Title: PSMA3 Proteasome subunit alpha type-3 in Oryctolagus cuniculus

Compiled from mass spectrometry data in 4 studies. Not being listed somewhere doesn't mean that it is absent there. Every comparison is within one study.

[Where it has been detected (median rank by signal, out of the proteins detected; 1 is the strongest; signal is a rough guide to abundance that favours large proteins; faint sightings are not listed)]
seminal plasma [rank 120 of 460 (1 study)]
heart left ventricle [rank 630 of 4300 (1 study)]
liver (Oryctolagus cuniculus with Rabbit haemorrhagic disease virus) [rank 510 of 1200 (1 study)]
liver [rank 530 of 1100 (1 study)]

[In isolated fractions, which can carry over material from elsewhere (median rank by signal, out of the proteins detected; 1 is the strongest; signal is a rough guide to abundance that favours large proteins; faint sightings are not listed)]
brain, extracellular vesicles [rank 110 of 1600 (1 study)]